Title: Proteome of Saccharomyces cerevisiae carrying an uninduced doxycycline-inducible ClpXP protease, no tagged target [1-266 of 3197]

The bacterial ClpXP protease, which unfolds and degrades proteins ending in a short ssrA peptide tag, was placed in baker's yeast under a Tet-On promoter that is switched on by doxycycline. This control strain carries the inducible ClpXP genes but no ssrA-tagged protein. Cells were grown in synthetic defined glucose medium and harvested without doxycycline, at the point when induction would have been applied in the test cultures.

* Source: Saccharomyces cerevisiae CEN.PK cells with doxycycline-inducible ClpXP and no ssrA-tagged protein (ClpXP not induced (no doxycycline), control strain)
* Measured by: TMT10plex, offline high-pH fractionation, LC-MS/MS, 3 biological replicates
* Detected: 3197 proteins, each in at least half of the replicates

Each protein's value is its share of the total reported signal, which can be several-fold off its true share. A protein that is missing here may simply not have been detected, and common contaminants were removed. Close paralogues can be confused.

TEF1 [P02994]: 1.6%; RPS4A [P0CX35]: 0.8%; CDC19 [P00549]: 0.76%; GDH1 [P07262]: 0.74%; RPL3 [P14126]: 0.72%; RPS3 [P05750]: 0.72%; EFT1 [P32324]: 0.69%; YEF3 [P16521]: 0.67%; RPP0 [P05317]: 0.51%; RPL1A [P0CX43]: 0.51%; TPI1 [P00942]: 0.48%; SAH1 [P39954]: 0.48%.
RPL16B [P26785]: 0.47%; RPL20A [P0CX23]: 0.44%; RPS11A [P0CX47]: 0.42%; RPS5 [P26783]: 0.42%; RPL35A [P0CX84]: 0.41%; ADH1 [P00330]: 0.4%; PGI1 [P12709]: 0.39%; RPL11A [P0C0W9]: 0.38%; ACC1 [Q00955]: 0.38%; RPL10 [P41805]: 0.37%; RPS16A [P0CX51]: 0.37%; RPL18A [P0CX49]: 0.37%.
MET6 [P05694]: 0.37%; RPS20 [P38701]: 0.37%; PGK1 [P00560]: 0.36%; ASC1 [P38011]: 0.36%; RPL13B [P40212]: 0.35%; GND1 [P38720]: 0.35%; BFR1 [P38934]: 0.34%; GPM1 [P00950]: 0.33%; URA2 [P07259]: 0.33%; FAS2 [P19097]: 0.33%; RPS25B [P0C0T4]: 0.32%; SCP160 [P06105]: 0.31%.
SHM2 [P37291]: 0.31%; RPL30 [P14120]: 0.31%; ALA1 [P40825]: 0.31%; RPS18A [P0CX55]: 0.31%; HYP2 [P23301]: 0.3%; GUS1 [P46655]: 0.29%; FAS1 [P07149]: 0.29%; TKL1 [P23254]: 0.29%; RPL12A [P0CX53]: 0.29%; TAL1 [P15019]: 0.28%; MET17 [P06106]: 0.28%; RPS15 [Q01855]: 0.28%.
CDC60 [P26637]: 0.27%; TIF1 [P10081]: 0.26%; TMA19 [P35691]: 0.26%; RPL16A [P26784]: 0.26%; RPL2A [P0CX45]: 0.26%; RPS24A [P0CX31]: 0.26%; RPL34B [P40525]: 0.25%; RRP5 [Q05022]: 0.25%; GLN4 [P13188]: 0.25%; RPS6A [P0CX37]: 0.25%; GRS1 [P38088]: 0.24%; RPL32 [P38061]: 0.24%.
PFK1 [P16861]: 0.24%; TEF4 [P36008]: 0.23%; GCN1 [P33892]: 0.23%; NPT1 [P39683]: 0.23%; ACS2 [P52910]: 0.23%; RPG1 [P38249]: 0.23%; VMA1 [P17255]: 0.23%; EGD2 [P38879]: 0.23%; RPL28 [P02406]: 0.23%; SSE1 [P32589]: 0.22%; RPS13 [P05756]: 0.22%; IPP1 [P00817]: 0.22%.
RPS8A [P0CX39]: 0.22%; GLT1 [Q12680]: 0.22%; RPS19A [P07280]: 0.22%; GCD11 [P32481]: 0.22%; OLA1 [P38219]: 0.22%; PET9 [P18239]: 0.21%; RPL27A [P0C2H6]: 0.21%; TYS1 [P36421]: 0.21%; ERG20 [P08524]: 0.21%; VAS1 [P07806]: 0.21%; NOP58 [Q12499]: 0.2%; RLI1 [Q03195]: 0.2%.
RPL6A [Q02326]: 0.2%; PAB1 [P04147]: 0.2%; RPS23A [P0CX29]: 0.2%; HHF1 [P02309]: 0.19%; HOM6 [P31116]: 0.19%; RPL6B [P05739]: 0.19%; PFK2 [P16862]: 0.18%; KRS1 [P15180]: 0.18%; CPA2 [P03965]: 0.18%; SSB2 [P40150]: 0.18%; ILS1 [P09436]: 0.18%; SUP35 [P05453]: 0.18%.
GGC1 [P38988]: 0.18%; HXK2 [P04807]: 0.17%; STM1 [P39015]: 0.17%; ALD6 [P54115]: 0.17%; MET5 [P47169]: 0.17%; RPS17A [P02407]: 0.17%; THS1 [P04801]: 0.17%; NSR1 [P27476]: 0.17%; MBF1 [O14467]: 0.17%; RPL21A [Q02753]: 0.17%; RPS10B [P46784]: 0.17%; STI1 [P15705]: 0.17%.
NOG1 [Q02892]: 0.17%; LYS2 [P07702]: 0.17%; SUB2 [Q07478]: 0.17%; YPT1 [P01123]: 0.16%; RPS27A [P35997]: 0.16%; RPL23A [P0CX41]: 0.16%; RPL25 [P04456]: 0.16%; YDR341C [Q05506]: 0.16%; NOC2 [P39744]: 0.16%; RPA190 [P10964]: 0.16%; ZUO1 [P32527]: 0.16%; XRN1 [P22147]: 0.16%.
TRP5 [P00931]: 0.16%; DPS1 [P04802]: 0.16%; PMA1 [P05030]: 0.16%; YRA1 [Q12159]: 0.15%; ADE4 [P04046]: 0.15%; RPL38 [P49167]: 0.15%; HSP104 [P31539]: 0.15%; ARG1 [P22768]: 0.15%; SPF1 [P39986]: 0.15%; LEU1 [P07264]: 0.15%; RPS2 [P25443]: 0.15%; RPS1B [P23248]: 0.15%.
RPS1A [P33442]: 0.15%; RPS28B [P0C0X0]: 0.15%; YMR226C [Q05016]: 0.14%; HCR1 [Q05775]: 0.14%; SUI2 [P20459]: 0.14%; NOP1 [P15646]: 0.14%; NAT1 [P12945]: 0.14%; RPS7A [P26786]: 0.13%; RPL37A [P49166]: 0.13%; NIP1 [P32497]: 0.13%; VMA4 [P22203]: 0.13%; CDC39 [P25655]: 0.13%.
RPL5 [P26321]: 0.13%; HIS4 [P00815]: 0.13%; NEW1 [Q08972]: 0.13%; ERG10 [P41338]: 0.13%; CBF5 [P33322]: 0.13%; ADE12 [P80210]: 0.13%; NOP56 [Q12460]: 0.13%; DLD3 [P39976]: 0.13%; DAK1 [P54838]: 0.13%; TIF4631 [P39935]: 0.13%; PRT1 [P06103]: 0.12%; COP1 [P53622]: 0.12%.
RPL42A [P0CX27]: 0.12%; ENO2 [P00925]: 0.12%; HIS1 [P00498]: 0.12%; YHM2 [Q04013]: 0.12%; PDC1 [P06169]: 0.12%; LPD1 [P09624]: 0.12%; YGR054W [P53235]: 0.12%; MDN1 [Q12019]: 0.12%; RPS12 [P48589]: 0.12%; SCL1 [P21243]: 0.12%; FUN12 [P39730]: 0.12%; GSP1 [P32835]: 0.12%.
ABF2 [Q02486]: 0.12%; RPN2 [P32565]: 0.12%; TCP1 [P12612]: 0.12%; SSH1 [P38353]: 0.12%; SSB1 [P11484]: 0.12%; UTP10 [P42945]: 0.12%; INO1 [P11986]: 0.12%; ERG13 [P54839]: 0.12%; HSP60 [P19882]: 0.11%; LYS12 [P40495]: 0.11%; SSC1 [P0CS90]: 0.11%; ATP1 [P07251]: 0.11%.
WRS1 [Q12109]: 0.11%; PYP1 [P53981]: 0.11%; UTP20 [P35194]: 0.11%; SPT6 [P23615]: 0.11%; SHB17 [P36136]: 0.11%; CHO2 [P05374]: 0.11%; RSN1 [Q03516]: 0.11%; SES1 [P07284]: 0.11%; RPL19A [P0CX82]: 0.11%; SQT1 [P35184]: 0.11%; OYE2 [Q03558]: 0.11%; TIM44 [Q01852]: 0.11%.
GSH2 [Q08220]: 0.11%; DED1 [P06634]: 0.11%; YCF1 [P39109]: 0.11%; HTS1 [P07263]: 0.11%; MET10 [P39692]: 0.11%; ZWF1 [P11412]: 0.11%; ILV5 [P06168]: 0.11%; RPS29A [P41057]: 0.11%; CTR9 [P89105]: 0.11%; ARO1 [P08566]: 0.11%; ECM33 [P38248]: 0.11%; NOP4 [P37838]: 0.11%.
RPA135 [P22138]: 0.1%; CPR6 [P53691]: 0.1%; SUP45 [P12385]: 0.1%; TRR1 [P29509]: 0.1%; ARG5,6 [Q01217]: 0.1%; KAR2 [P16474]: 0.1%; IDP1 [P21954]: 0.099%; GPP1 [P41277]: 0.099%; URA6 [P15700]: 0.099%; HOM2 [P13663]: 0.098%; VPH1 [P32563]: 0.098%; NOP9 [P47077]: 0.098%.
RPL37B [P51402]: 0.098%; YPL225W [Q08971]: 0.097%; POL5 [P39985]: 0.096%; DIP2 [Q12220]: 0.096%; ILV3 [P39522]: 0.096%; GAS3 [Q03655]: 0.095%; SEC21 [P32074]: 0.095%; NOP13 [P53883]: 0.095%; RPO21 [P04050]: 0.094%; ARO4 [P32449]: 0.093%; RPN7 [Q06103]: 0.093%; GLN1 [P32288]: 0.093%.
NUP188 [P52593]: 0.092%; GAS1 [P22146]: 0.092%; ADE17 [P38009]: 0.091%; FBA1 [P14540]: 0.091%; VPS1 [P21576]: 0.091%; HYR1 [P40581]: 0.091%; YDJ1 [P25491]: 0.09%; FKS1 [P38631]: 0.09%; SSM4 [P40318]: 0.09%; YNL247W [P53852]: 0.09%; HAS1 [Q03532]: 0.089%; PRE8 [P23639]: 0.089%.
PIM1 [P36775]: 0.088%; CYS4 [P32582]: 0.088%; MYO2 [P19524]: 0.087%; NOP14 [Q99207]: 0.087%; RPS29B [P41058]: 0.087%; PRE10 [P21242]: 0.086%; ADE3 [P07245]: 0.086%; PRE5 [P40302]: 0.086%; IDH2 [P28241]: 0.086%; EMG1 [Q06287]: 0.085%; ARG8 [P18544]: 0.085%; SHM1 [P37292]: 0.085%.
HSP78 [P33416]: 0.085%; SLA1 [P32790]: 0.084%; RTN1 [Q04947]: 0.084%; YIP3 [P53633]: 0.084%; ADE13 [Q05911]: 0.083%; STE24 [P47154]: 0.083%; CCT3 [P39077]: 0.083%; EGD1 [Q02642]: 0.083%; URB1 [P34241]: 0.082%; PPT1 [P53043]: 0.082%; RPL43A [P0CX25]: 0.082%; SSS1 [P35179]: 0.082%.
CAM1 [P29547]: 0.081%; NOG2 [P53742]: 0.081%.

The most abundant proteins are translation elongation factors (TEF1, EFT1, the fungus-specific YEF3) and ribosomal proteins, together with glycolytic enzymes such as pyruvate kinase CDC19, triosephosphate isomerase and alcohol dehydrogenase ADH1. This is the profile of yeast fermenting glucose during exponential growth.